# Uncharacterized protein (MAGT1), Cavia porcellus

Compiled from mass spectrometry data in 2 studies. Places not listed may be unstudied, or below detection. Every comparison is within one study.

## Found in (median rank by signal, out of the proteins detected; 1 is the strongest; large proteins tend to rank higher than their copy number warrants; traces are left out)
• sclera  #2100 of 6100 (1 study)
• choroid  #2400 of 6700 (1 study)

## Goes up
• aortic constriction plus isoproterenol heart failure vs sham control [left ventricle free wall of guinea pig hearts]: 1.4× (n=4)